## Equus caballus PTPRG protein-tyrosine-phosphatase [A0A9L0TH63]

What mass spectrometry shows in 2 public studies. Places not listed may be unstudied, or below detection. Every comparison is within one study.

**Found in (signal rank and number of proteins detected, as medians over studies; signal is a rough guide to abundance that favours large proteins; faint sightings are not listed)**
• superficial digital flexor tendon — no. 1300 of 4600 (1 study)
• deep digital flexor tendon — no. 1400 of 3900 (1 study)
• common digital extensor tendon — no. 1600 of 3800 (1 study)
• articular cartilage — no. 1900 of 3000 (1 study)